# Glycogen debranching enzyme (5572509) in Aedes aegypti [Q16UP5]

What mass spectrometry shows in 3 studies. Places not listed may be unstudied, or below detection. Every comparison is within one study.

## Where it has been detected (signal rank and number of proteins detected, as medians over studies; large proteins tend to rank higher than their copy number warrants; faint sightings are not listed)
- testis (Aedes aegypti with Wolbachia pipientis); rank 16 of 2400 (1 study)
- embryo (Aedes aegypti with Wolbachia pipientis); rank 88 of 1000 (1 study)
- larva; rank 550 of 860 (1 study)
- midgut; rank 1500 of 2900 (1 study)